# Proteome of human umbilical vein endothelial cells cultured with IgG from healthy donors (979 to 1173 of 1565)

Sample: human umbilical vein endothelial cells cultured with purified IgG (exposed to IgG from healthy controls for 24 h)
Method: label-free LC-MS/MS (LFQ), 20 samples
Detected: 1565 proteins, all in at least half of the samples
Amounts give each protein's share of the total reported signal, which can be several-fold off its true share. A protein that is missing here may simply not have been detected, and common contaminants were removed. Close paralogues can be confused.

{"gene": "ACAT2", "protein": "Acetyl-CoA acetyltransferase, cytosolic", "abundance (ppm)": 90, "found_in": "14/20"}
{"gene": "SLIRP", "protein": "SRA stem-loop-interacting RNA-binding protein, mitochondrial", "abundance (ppm)": 90, "found_in": "20/20"}
{"gene": "PVR", "protein": "Poliovirus receptor", "abundance (ppm)": 90, "found_in": "17/20"}
{"gene": "TFG", "protein": "Protein TFG", "abundance (ppm)": 90, "found_in": "20/20"}
{"gene": "PGLS", "protein": "6-phosphogluconolactonase", "abundance (ppm)": 89, "found_in": "20/20"}
{"gene": "HARS1", "protein": "Histidine--tRNA ligase, cytoplasmic", "abundance (ppm)": 89, "found_in": "20/20"}
{"gene": "ASPH", "protein": "Aspartyl/asparaginyl beta-hydroxylase", "abundance (ppm)": 89, "found_in": "20/20"}
{"gene": "JUP", "protein": "Junction plakoglobin", "abundance (ppm)": 89, "found_in": "20/20"}
{"gene": "TOMM40", "protein": "Mitochondrial import receptor subunit TOM40 homolog", "abundance (ppm)": 89, "found_in": "20/20"}
{"gene": "TMA7/TMA7B", "protein": "Translation machinery-associated protein 7", "abundance (ppm)": 89, "found_in": "15/20"}
{"gene": "NDUFA4", "protein": "Cytochrome c oxidase subunit NDUFA4", "abundance (ppm)": 88, "found_in": "16/20"}
{"gene": "TXNL1", "protein": "Thioredoxin-like protein 1", "abundance (ppm)": 88, "found_in": "20/20"}
{"gene": "LIMA1", "protein": "LIM domain and actin-binding protein 1", "abundance (ppm)": 88, "found_in": "20/20"}
{"gene": "CCDC124", "protein": "Coiled-coil domain-containing protein 124", "abundance (ppm)": 88, "found_in": "19/20"}
{"gene": "EIF3B", "protein": "Eukaryotic translation initiation factor 3 subunit B", "abundance (ppm)": 87, "found_in": "20/20"}
{"gene": "BUB3", "protein": "Mitotic checkpoint protein BUB3", "abundance (ppm)": 87, "found_in": "20/20"}
{"gene": "PHPT1", "protein": "14 kDa phosphohistidine phosphatase", "abundance (ppm)": 87, "found_in": "18/20"}
{"gene": "FARSB", "protein": "Phenylalanine--tRNA ligase beta subunit", "abundance (ppm)": 87, "found_in": "20/20"}
{"gene": "PRPF8", "protein": "Pre-mRNA-processing-splicing factor 8", "abundance (ppm)": 87, "found_in": "20/20"}
{"gene": "YARS1", "protein": "Tyrosine--tRNA ligase, cytoplasmic", "abundance (ppm)": 86, "found_in": "19/20"}
{"gene": "TTC1", "protein": "Tetratricopeptide repeat protein 1", "abundance (ppm)": 86, "found_in": "17/20"}
{"gene": "COX6B1", "protein": "Cytochrome c oxidase subunit 6B1", "abundance (ppm)": 86, "found_in": "20/20"}
{"gene": "CRYZ", "protein": "Quinone oxidoreductase", "abundance (ppm)": 86, "found_in": "20/20"}
{"gene": "MPST", "protein": "3-mercaptopyruvate sulfurtransferase", "abundance (ppm)": 86, "found_in": "20/20"}
{"gene": "ATP5ME", "protein": "ATP synthase F(0) complex subunit e, mitochondrial", "abundance (ppm)": 86, "found_in": "20/20"}
{"gene": "PSMC6", "protein": "26S proteasome regulatory subunit 10B", "abundance (ppm)": 86, "found_in": "20/20"}
{"gene": "COL4A2", "protein": "Collagen alpha-2(IV) chain", "abundance (ppm)": 85, "found_in": "20/20"}
{"gene": "FBLIM1", "protein": "Filamin-binding LIM protein 1", "abundance (ppm)": 85, "found_in": "20/20"}
{"gene": "PSMD3", "protein": "26S proteasome non-ATPase regulatory subunit 3", "abundance (ppm)": 85, "found_in": "20/20"}
{"gene": "GATD3", "protein": "Glutamine amidotransferase-like class 1 domain-containing protein 3, mitochondrial", "abundance (ppm)": 85, "found_in": "17/20"}
{"gene": "RDH11", "protein": "Retinol dehydrogenase 11", "abundance (ppm)": 85, "found_in": "20/20"}
{"gene": "DHX15", "protein": "ATP-dependent RNA helicase DHX15", "abundance (ppm)": 85, "found_in": "20/20"}
{"gene": "ST13/ST13P4", "protein": "Hsc70-interacting protein", "abundance (ppm)": 85, "found_in": "20/20"}
{"gene": "CNPY2", "protein": "Protein canopy homolog 2", "abundance (ppm)": 85, "found_in": "20/20"}
{"gene": "SF3B1", "protein": "Splicing factor 3B subunit 1", "abundance (ppm)": 84, "found_in": "20/20"}
{"gene": "GLOD4", "protein": "Glyoxalase domain-containing protein 4", "abundance (ppm)": 84, "found_in": "20/20"}
{"gene": "EIF3D", "protein": "Eukaryotic translation initiation factor 3 subunit D", "abundance (ppm)": 84, "found_in": "20/20"}
{"gene": "DPP7", "protein": "Dipeptidyl peptidase 2", "abundance (ppm)": 84, "found_in": "19/20"}
{"gene": "AP2A2", "protein": "AP-2 complex subunit alpha-2", "abundance (ppm)": 84, "found_in": "20/20"}
{"gene": "CPPED1", "protein": "Serine/threonine-protein phosphatase CPPED1", "abundance (ppm)": 84, "found_in": "20/20"}
{"gene": "CTPS1", "protein": "CTP synthase 1", "abundance (ppm)": 84, "found_in": "19/20"}
{"gene": "MOGS", "protein": "Mannosyl-oligosaccharide glucosidase", "abundance (ppm)": 84, "found_in": "20/20"}
{"gene": "SF3B3", "protein": "Splicing factor 3B subunit 3", "abundance (ppm)": 84, "found_in": "20/20"}
{"gene": "BOLA2", "protein": "BolA-like protein 2", "abundance (ppm)": 84, "found_in": "19/20"}
{"gene": "AP2A1", "protein": "AP-2 complex subunit alpha-1", "abundance (ppm)": 84, "found_in": "20/20"}
{"gene": "EIF2S1", "protein": "Eukaryotic translation initiation factor 2 subunit 1", "abundance (ppm)": 84, "found_in": "20/20"}
{"gene": "COPS3", "protein": "COP9 signalosome complex subunit 3", "abundance (ppm)": 84, "found_in": "17/20"}
{"gene": "CPNE1", "protein": "Copine-1", "abundance (ppm)": 83, "found_in": "20/20"}
{"gene": "CD93", "protein": "Complement component C1q receptor", "abundance (ppm)": 83, "found_in": "19/20"}
{"gene": "NUMA1", "protein": "Nuclear mitotic apparatus protein 1", "abundance (ppm)": 83, "found_in": "20/20"}
{"gene": "KPNA2", "protein": "Importin subunit alpha-1", "abundance (ppm)": 82, "found_in": "20/20"}
{"gene": "RAB18", "protein": "Ras-related protein Rab-18", "abundance (ppm)": 82, "found_in": "20/20"}
{"gene": "GGH", "protein": "Gamma-glutamyl hydrolase", "abundance (ppm)": 82, "found_in": "20/20"}
{"gene": "PLIN2", "protein": "Perilipin-2", "abundance (ppm)": 82, "found_in": "20/20"}
{"gene": "DNAJA1", "protein": "DnaJ homolog subfamily A member 1", "abundance (ppm)": 82, "found_in": "20/20"}
{"gene": "FHL1", "protein": "Four and a half LIM domains protein 1", "abundance (ppm)": 82, "found_in": "19/20"}
{"gene": "CCAR2", "protein": "Cell cycle and apoptosis regulator protein 2", "abundance (ppm)": 81, "found_in": "20/20"}
{"gene": "PAK2", "protein": "Serine/threonine-protein kinase PAK 2", "abundance (ppm)": 81, "found_in": "20/20"}
{"gene": "NAMPT", "protein": "Nicotinamide phosphoribosyltransferase", "abundance (ppm)": 81, "found_in": "20/20"}
{"gene": "PPP1R12A", "protein": "Protein phosphatase 1 regulatory subunit 12A", "abundance (ppm)": 81, "found_in": "19/20"}
{"gene": "SRRM2", "protein": "Serine/arginine repetitive matrix protein 2", "abundance (ppm)": 81, "found_in": "19/20"}
{"gene": "EIF5", "protein": "Eukaryotic translation initiation factor 5", "abundance (ppm)": 81, "found_in": "19/20"}
{"gene": "TRIM25", "protein": "E3 ubiquitin/ISG15 ligase TRIM25", "abundance (ppm)": 81, "found_in": "18/20"}
{"gene": "NEDD8", "protein": "Ubiquitin-like protein NEDD8", "abundance (ppm)": 81, "found_in": "20/20"}
{"gene": "SPTLC1", "protein": "Serine palmitoyltransferase 1", "abundance (ppm)": 80, "found_in": "20/20"}
{"gene": "SKP1", "protein": "S-phase kinase-associated protein 1", "abundance (ppm)": 80, "found_in": "18/20"}
{"gene": "TIMM9", "protein": "Mitochondrial import inner membrane translocase subunit Tim9", "abundance (ppm)": 80, "found_in": "17/20"}
{"gene": "EIF2S2", "protein": "Eukaryotic translation initiation factor 2 subunit 2", "abundance (ppm)": 80, "found_in": "20/20"}
{"gene": "APP", "protein": "Amyloid-beta precursor protein", "abundance (ppm)": 80, "found_in": "19/20"}
{"gene": "ERO1A", "protein": "ERO1-like protein alpha", "abundance (ppm)": 80, "found_in": "19/20"}
{"gene": "STT3B", "protein": "Dolichyl-diphosphooligosaccharide--protein glycosyltransferase subunit STT3B", "abundance (ppm)": 80, "found_in": "17/20"}
{"gene": "ETF1", "protein": "Eukaryotic peptide chain release factor subunit 1", "abundance (ppm)": 79, "found_in": "18/20"}
{"gene": "HACD3", "protein": "Very-long-chain (3R)-3-hydroxyacyl-CoA dehydratase 3", "abundance (ppm)": 79, "found_in": "20/20"}
{"gene": "SMU1", "protein": "WD40 repeat-containing protein SMU1", "abundance (ppm)": 79, "found_in": "20/20"}
{"gene": "UBAP2L", "protein": "Ubiquitin-associated protein 2-like", "abundance (ppm)": 79, "found_in": "20/20"}
{"gene": "ADRM1", "protein": "Proteasomal ubiquitin receptor ADRM1", "abundance (ppm)": 79, "found_in": "19/20"}
{"gene": "UBE2M", "protein": "NEDD8-conjugating enzyme Ubc12", "abundance (ppm)": 79, "found_in": "19/20"}
{"gene": "PGRMC1", "protein": "Membrane-associated progesterone receptor component 1", "abundance (ppm)": 79, "found_in": "20/20"}
{"gene": "P4HA2", "protein": "Prolyl 4-hydroxylase subunit alpha-2", "abundance (ppm)": 78, "found_in": "20/20"}
{"gene": "NAGK", "protein": "N-acetyl-D-glucosamine kinase", "abundance (ppm)": 78, "found_in": "20/20"}
{"gene": "ACOT7", "protein": "Cytosolic acyl coenzyme A thioester hydrolase", "abundance (ppm)": 78, "found_in": "20/20"}
{"gene": "DNAJC8", "protein": "DnaJ homolog subfamily C member 8", "abundance (ppm)": 78, "found_in": "20/20"}
{"gene": "PDAP1", "protein": "28 kDa heat- and acid-stable phosphoprotein", "abundance (ppm)": 78, "found_in": "16/20"}
{"gene": "TOR1AIP1", "protein": "Torsin-1A-interacting protein 1", "abundance (ppm)": 78, "found_in": "20/20"}
{"gene": "PTRH2", "protein": "Peptidyl-tRNA hydrolase 2, mitochondrial", "abundance (ppm)": 78, "found_in": "17/20"}
{"gene": "ACAD9", "protein": "Complex I assembly factor ACAD9, mitochondrial", "abundance (ppm)": 78, "found_in": "16/20"}
{"gene": "PRKAR2A", "protein": "cAMP-dependent protein kinase type II-alpha regulatory subunit", "abundance (ppm)": 77, "found_in": "20/20"}
{"gene": "DAZAP1", "protein": "DAZ-associated protein 1", "abundance (ppm)": 77, "found_in": "20/20"}
{"gene": "EIF3J", "protein": "Eukaryotic translation initiation factor 3 subunit J", "abundance (ppm)": 77, "found_in": "20/20"}
{"gene": "XPNPEP1", "protein": "Xaa-Pro aminopeptidase 1", "abundance (ppm)": 77, "found_in": "19/20"}
{"gene": "ATP6V1B2", "protein": "V-type proton ATPase subunit B, brain isoform", "abundance (ppm)": 77, "found_in": "20/20"}
{"gene": "RPA1", "protein": "Replication protein A 70 kDa DNA-binding subunit", "abundance (ppm)": 76, "found_in": "18/20"}
{"gene": "PAPSS2", "protein": "Bifunctional 3'-phosphoadenosine 5'-phosphosulfate synthase 2", "abundance (ppm)": 76, "found_in": "20/20"}
{"gene": "FAM114A1", "protein": "Protein NOXP20", "abundance (ppm)": 76, "found_in": "19/20"}
{"gene": "PSMB2", "protein": "Proteasome subunit beta type-2", "abundance (ppm)": 76, "found_in": "20/20"}
{"gene": "KCTD12", "protein": "BTB/POZ domain-containing protein KCTD12", "abundance (ppm)": 76, "found_in": "20/20"}
{"gene": "TNKS1BP1", "protein": "182 kDa tankyrase-1-binding protein", "abundance (ppm)": 76, "found_in": "19/20"}
{"gene": "SAR1B", "protein": "Small COPII coat GTPase SAR1B", "abundance (ppm)": 76, "found_in": "20/20"}
{"gene": "UBE2D3/UBE2D2", "protein": "Ubiquitin-conjugating enzyme E2 D3", "abundance (ppm)": 76, "found_in": "17/20"}
{"gene": "PDIA5", "protein": "Protein disulfide-isomerase A5", "abundance (ppm)": 76, "found_in": "20/20"}
{"gene": "NARS1", "protein": "Asparagine--tRNA ligase, cytoplasmic", "abundance (ppm)": 76, "found_in": "20/20"}
{"gene": "SF3A2", "protein": "Splicing factor 3A subunit 2", "abundance (ppm)": 76, "found_in": "20/20"}
{"gene": "PDHA1", "protein": "Pyruvate dehydrogenase E1 component subunit alpha, somatic form, mitochondrial", "abundance (ppm)": 76, "found_in": "20/20"}
{"gene": "CARS1", "protein": "Cysteine--tRNA ligase, cytoplasmic", "abundance (ppm)": 75, "found_in": "18/20"}
{"gene": "DDX19B/DDX19A", "protein": "ATP-dependent RNA helicase DDX19B", "abundance (ppm)": 75, "found_in": "20/20"}
{"gene": "PHGDH", "protein": "D-3-phosphoglycerate dehydrogenase", "abundance (ppm)": 75, "found_in": "20/20"}
{"gene": "PPP2R2A/PPP2R2D", "protein": "Serine/threonine-protein phosphatase 2A 55 kDa regulatory subunit B alpha isoform", "abundance (ppm)": 75, "found_in": "20/20"}
{"gene": "LUC7L2", "protein": "Putative RNA-binding protein Luc7-like 2", "abundance (ppm)": 74, "found_in": "19/20"}
{"gene": "STX7", "protein": "Syntaxin-7", "abundance (ppm)": 74, "found_in": "19/20"}
{"gene": "PDCD5", "protein": "Programmed cell death protein 5", "abundance (ppm)": 74, "found_in": "20/20"}
{"gene": "CTSA", "protein": "Lysosomal protective protein", "abundance (ppm)": 74, "found_in": "20/20"}
{"gene": "SLC30A7", "protein": "Zinc transporter 7", "abundance (ppm)": 74, "found_in": "20/20"}
{"gene": "SERF2", "protein": "Small EDRK-rich factor 2", "abundance (ppm)": 74, "found_in": "14/20"}
{"gene": "MIX23", "protein": "Protein MIX23", "abundance (ppm)": 74, "found_in": "15/20"}
{"gene": "KLC1", "protein": "Kinesin light chain", "abundance (ppm)": 74, "found_in": "19/20"}
{"gene": "GIMAP1", "protein": "GTPase IMAP family member 1", "abundance (ppm)": 74, "found_in": "19/20"}
{"gene": "SRSF9", "protein": "Serine/arginine-rich splicing factor 9", "abundance (ppm)": 74, "found_in": "19/20"}
{"gene": "CLPTM1", "protein": "Putative lipid scramblase CLPTM1", "abundance (ppm)": 73, "found_in": "19/20"}
{"gene": "PALMD", "protein": "Palmdelphin", "abundance (ppm)": 73, "found_in": "20/20"}
{"gene": "TNPO1", "protein": "Transportin-1", "abundance (ppm)": 73, "found_in": "20/20"}
{"gene": "ATP6V0D1", "protein": "V-type proton ATPase subunit d 1", "abundance (ppm)": 73, "found_in": "20/20"}
{"gene": "BCAP29", "protein": "B-cell receptor-associated protein 29", "abundance (ppm)": 73, "found_in": "18/20"}
{"gene": "ADSS2", "protein": "Adenylosuccinate synthetase isozyme 2", "abundance (ppm)": 73, "found_in": "20/20"}
{"gene": "SCRN1", "protein": "Secernin-1", "abundance (ppm)": 73, "found_in": "20/20"}
{"gene": "PABPN1", "protein": "Polyadenylate-binding protein 2", "abundance (ppm)": 73, "found_in": "18/20"}
{"gene": "ANXA3", "protein": "Annexin A3", "abundance (ppm)": 73, "found_in": "20/20"}
{"gene": "PFN2", "protein": "Profilin", "abundance (ppm)": 73, "found_in": "11/20"}
{"gene": "ERGIC3", "protein": "Endoplasmic reticulum-Golgi intermediate compartment protein 3", "abundance (ppm)": 73, "found_in": "20/20"}
{"gene": "SRPRA", "protein": "Signal recognition particle receptor subunit alpha", "abundance (ppm)": 73, "found_in": "16/20"}
{"gene": "LAMB1", "protein": "Laminin subunit beta-1", "abundance (ppm)": 72, "found_in": "19/20"}
{"gene": "LOXL2", "protein": "Lysyl oxidase homolog 2", "abundance (ppm)": 72, "found_in": "18/20"}
{"gene": "AIMP1", "protein": "Aminoacyl tRNA synthase complex-interacting multifunctional protein 1", "abundance (ppm)": 72, "found_in": "19/20"}
{"gene": "GSR", "protein": "Glutathione reductase, mitochondrial", "abundance (ppm)": 72, "found_in": "20/20"}
{"gene": "MAP2K1", "protein": "Dual specificity mitogen-activated protein kinase kinase 1", "abundance (ppm)": 72, "found_in": "16/20"}
{"gene": "CCN1", "protein": "CCN family member 1", "abundance (ppm)": 72, "found_in": "18/20"}
{"gene": "RCN3", "protein": "Reticulocalbin-3", "abundance (ppm)": 72, "found_in": "20/20"}
{"gene": "SUCLA2", "protein": "Succinate--CoA ligase [ADP-forming] subunit beta, mitochondrial", "abundance (ppm)": 72, "found_in": "20/20"}
{"gene": "LACTB", "protein": "Serine beta-lactamase-like protein LACTB, mitochondrial", "abundance (ppm)": 72, "found_in": "19/20"}
{"gene": "MLEC", "protein": "Malectin", "abundance (ppm)": 71, "found_in": "20/20"}
{"gene": "PGM2", "protein": "Phosphopentomutase", "abundance (ppm)": 71, "found_in": "20/20"}
{"gene": "PTPN1", "protein": "Tyrosine-protein phosphatase non-receptor type 1", "abundance (ppm)": 71, "found_in": "16/20"}
{"gene": "PFDN6", "protein": "Prefoldin subunit 6", "abundance (ppm)": 71, "found_in": "20/20"}
{"gene": "ARHGAP1", "protein": "Rho GTPase-activating protein 1", "abundance (ppm)": 71, "found_in": "19/20"}
{"gene": "PRRC2C", "protein": "Protein PRRC2C", "abundance (ppm)": 71, "found_in": "12/20"}
{"gene": "PIR", "protein": "Pirin", "abundance (ppm)": 71, "found_in": "19/20"}
{"gene": "SNCG", "protein": "Gamma-synuclein", "abundance (ppm)": 70, "found_in": "16/20"}
{"gene": "RPL38", "protein": "Large ribosomal subunit protein eL38", "abundance (ppm)": 70, "found_in": "20/20"}
{"gene": "VPS26A", "protein": "Vacuolar protein sorting-associated protein 26A", "abundance (ppm)": 70, "found_in": "20/20"}
{"gene": "INF2", "protein": "Inverted formin-2", "abundance (ppm)": 70, "found_in": "19/20"}
{"gene": "UPF1", "protein": "Regulator of nonsense transcripts 1", "abundance (ppm)": 70, "found_in": "20/20"}
{"gene": "DNAJB4", "protein": "DnaJ homolog subfamily B member 4", "abundance (ppm)": 70, "found_in": "20/20"}
{"gene": "ALDH7A1", "protein": "Alpha-aminoadipic semialdehyde dehydrogenase", "abundance (ppm)": 70, "found_in": "20/20"}
{"gene": "COPS4", "protein": "COP9 signalosome complex subunit 4", "abundance (ppm)": 69, "found_in": "19/20"}
{"gene": "P4HA1", "protein": "Prolyl 4-hydroxylase subunit alpha-1", "abundance (ppm)": 69, "found_in": "20/20"}
{"gene": "RO60", "protein": "RNA-binding protein RO60", "abundance (ppm)": 69, "found_in": "20/20"}
{"gene": "PLOD3", "protein": "Multifunctional procollagen lysine hydroxylase and glycosyltransferase LH3", "abundance (ppm)": 69, "found_in": "20/20"}
{"gene": "TWF1", "protein": "Twinfilin-1", "abundance (ppm)": 69, "found_in": "20/20"}
{"gene": "GPS1", "protein": "COP9 signalosome complex subunit 1", "abundance (ppm)": 69, "found_in": "20/20"}
{"gene": "PUF60", "protein": "Poly(U)-binding-splicing factor PUF60", "abundance (ppm)": 69, "found_in": "20/20"}
{"gene": "DDX6", "protein": "Probable ATP-dependent RNA helicase DDX6", "abundance (ppm)": 69, "found_in": "18/20"}
{"gene": "LETM1", "protein": "Mitochondrial proton/calcium exchanger protein", "abundance (ppm)": 69, "found_in": "20/20"}
{"gene": "SF3B2", "protein": "Splicing factor 3B subunit 2", "abundance (ppm)": 69, "found_in": "20/20"}
{"gene": "UBA2", "protein": "SUMO-activating enzyme subunit 2", "abundance (ppm)": 69, "found_in": "20/20"}
{"gene": "EIF5B", "protein": "Eukaryotic translation initiation factor 5B", "abundance (ppm)": 69, "found_in": "19/20"}
{"gene": "LARP1", "protein": "La-related protein 1", "abundance (ppm)": 69, "found_in": "18/20"}
{"gene": "CYFIP1", "protein": "Cytoplasmic FMR1-interacting protein 1", "abundance (ppm)": 69, "found_in": "20/20"}
{"gene": "ATAD3A", "protein": "ATPase family AAA domain-containing protein 3A", "abundance (ppm)": 68, "found_in": "20/20"}
{"gene": "RAP1GDS1", "protein": "Rap1 GTPase-GDP dissociation stimulator 1", "abundance (ppm)": 68, "found_in": "19/20"}
{"gene": "NIPSNAP1", "protein": "Protein NipSnap homolog 1", "abundance (ppm)": 68, "found_in": "10/20"}
{"gene": "VAPB", "protein": "Vesicle-associated membrane protein-associated protein B/C", "abundance (ppm)": 68, "found_in": "20/20"}
{"gene": "LPCAT2", "protein": "Lysophosphatidylcholine acyltransferase 2", "abundance (ppm)": 68, "found_in": "20/20"}
{"gene": "ERAP1", "protein": "Endoplasmic reticulum aminopeptidase 1", "abundance (ppm)": 68, "found_in": "20/20"}
{"gene": "XPO1", "protein": "Exportin-1", "abundance (ppm)": 68, "found_in": "20/20"}
{"gene": "TPR", "protein": "Nucleoprotein TPR", "abundance (ppm)": 67, "found_in": "20/20"}
{"gene": "NDUFS2", "protein": "NADH dehydrogenase [ubiquinone] iron-sulfur protein 2, mitochondrial", "abundance (ppm)": 67, "found_in": "18/20"}
{"gene": "DDX21", "protein": "Nucleolar RNA helicase 2", "abundance (ppm)": 67, "found_in": "20/20"}
{"gene": "NANS", "protein": "N-acetylneuraminate-9-phosphate synthase", "abundance (ppm)": 67, "found_in": "20/20"}
{"gene": "ARL8B", "protein": "ADP-ribosylation factor-like protein 8B", "abundance (ppm)": 67, "found_in": "17/20"}
{"gene": "PICALM", "protein": "Phosphatidylinositol-binding clathrin assembly protein", "abundance (ppm)": 67, "found_in": "19/20"}
{"gene": "USP14", "protein": "Ubiquitin carboxyl-terminal hydrolase 14", "abundance (ppm)": 67, "found_in": "20/20"}
{"gene": "AIMP2", "protein": "Aminoacyl tRNA synthase complex-interacting multifunctional protein 2", "abundance (ppm)": 67, "found_in": "19/20"}
{"gene": "CBR1", "protein": "Carbonyl reductase [NADPH] 1", "abundance (ppm)": 67, "found_in": "20/20"}
{"gene": "GORASP2", "protein": "Golgi reassembly-stacking protein 2", "abundance (ppm)": 66, "found_in": "17/20"}
{"gene": "GBA1", "protein": "Lysosomal acid glucosylceramidase", "abundance (ppm)": 66, "found_in": "15/20"}
{"gene": "PEX11B", "protein": "Peroxisomal membrane protein 11B", "abundance (ppm)": 66, "found_in": "19/20"}
{"gene": "ATP1B3", "protein": "Sodium/potassium-transporting ATPase subunit beta-3", "abundance (ppm)": 66, "found_in": "19/20"}
{"gene": "SAR1A", "protein": "Small COPII coat GTPase SAR1A", "abundance (ppm)": 66, "found_in": "20/20"}
{"gene": "RTRAF", "protein": "RNA transcription, translation and transport factor protein", "abundance (ppm)": 66, "found_in": "18/20"}
{"gene": "GFPT1", "protein": "Glutamine--fructose-6-phosphate aminotransferase [isomerizing] 1", "abundance (ppm)": 66, "found_in": "19/20"}
{"gene": "PGAM5", "protein": "Serine/threonine-protein phosphatase PGAM5, mitochondrial", "abundance (ppm)": 66, "found_in": "17/20"}
{"gene": "LSM6", "protein": "U6 snRNA-associated Sm-like protein LSm6", "abundance (ppm)": 66, "found_in": "18/20"}
{"gene": "ACIN1", "protein": "Apoptotic chromatin condensation inducer in the nucleus", "abundance (ppm)": 65, "found_in": "19/20"}
{"gene": "MCM6", "protein": "DNA replication licensing factor MCM6", "abundance (ppm)": 65, "found_in": "19/20"}
{"gene": "RCN2", "protein": "Reticulocalbin-2", "abundance (ppm)": 65, "found_in": "19/20"}
{"gene": "SUPT16H", "protein": "FACT complex subunit SPT16", "abundance (ppm)": 65, "found_in": "20/20"}